## VIPP1-TurboID proximity labeling in H2O2-stressed Chlamydomonas reinhardtii cells with added biotin, compared with mCherry-TurboID

VIPP1 (vesicle-inducing protein in plastids 1) is a chloroplast protein involved in thylakoid membrane biogenesis and in coping with membrane stress. Chlamydomonas UVM4 cells expressed VIPP1 fused to TurboID, a fast biotin ligase that tags proteins within a few tens of nanometres, or a chloroplast-targeted mCherry-TurboID that marks background labeling. Cultures got 2 mM H2O2 for 4 h to cause oxidative stress, with 1 mM biotin added at the same time. Biotinylated proteins were then captured on streptavidin beads and compared between bait and control lines.

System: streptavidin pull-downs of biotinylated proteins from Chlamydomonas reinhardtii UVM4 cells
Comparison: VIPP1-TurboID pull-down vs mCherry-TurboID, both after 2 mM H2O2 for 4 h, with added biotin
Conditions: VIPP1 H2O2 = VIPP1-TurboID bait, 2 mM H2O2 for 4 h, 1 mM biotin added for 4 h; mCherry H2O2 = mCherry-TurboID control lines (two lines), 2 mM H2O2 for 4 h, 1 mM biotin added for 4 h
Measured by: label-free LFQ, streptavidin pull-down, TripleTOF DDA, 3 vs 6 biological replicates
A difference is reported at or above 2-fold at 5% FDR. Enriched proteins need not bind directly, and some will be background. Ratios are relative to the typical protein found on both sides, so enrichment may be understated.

Of 418 proteins tested, 17 were enriched.

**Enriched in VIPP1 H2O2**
CHLRE_03g149250v5 (Isocitrate lyase)	880-fold, 3/3 agree, q=1e-07
CHLRE_07g333150v5 (Uncharacterized protein)	660-fold, 3/3 agree, q=4e-05
VIP1	120-fold, 3/3 agree, q=2e-08
CHLRE_05g245158v5 (ArsA/GET3 Anion-transporting ATPase-like domain-containing protein)	110-fold, 3/3 agree, q=2e-07
CHLRE_01g004000v5 (Uncharacterized protein)	56-fold, 3/3 agree, q=2e-05
CHLRE_06g250100v5 (Uncharacterized protein)	31-fold, 3/3 agree, q=1e-07
CHLRE_09g393200v5 (Uncharacterized protein)	16-fold, 3/3 agree, q=3e-06
CLPB3	9-fold, 3/3 agree, q=6e-06
CHLRE_07g338350v5 (Iron-sulfur cluster biosynthesis family)	7-fold, 3/3 agree, q=0.01
CHLRE_05g247450v5 (Rhodanese domain-containing protein)	4.8-fold, 3/3 agree, q=0.0009
CDJ1	3.2-fold, 3/3 agree, q=0.01
CHLRE_01g026900v5 (FAD-binding domain-containing protein)	3.2-fold, 3/3 agree, q=0.01
CHLRE_04g220200v5 (RCK N-terminal domain-containing protein)	2.7-fold, 3/3 agree, q=0.002
HSP90C	2.6-fold, 3/3 agree, q=0.0001
NDA2	2.3-fold, 3/3 agree, q=0.04
CHLRE_13g584850v5 (Uncharacterized protein)	2.3-fold, 3/3 agree, q=0.03
CHLRE_10g452350v5 (Uncharacterized protein)	2.1-fold, 3/3 agree, q=0.03

Besides the VIPP1 bait (VIP1), the enriched proteins include the chloroplast chaperones CLPB3, CDJ1 and HSP90C, which fits VIPP1's known association with the stromal chaperone system. Several top-ranked proteins are uncharacterized. Enrichment reflects proximity to the bait, not stable binding or abundance.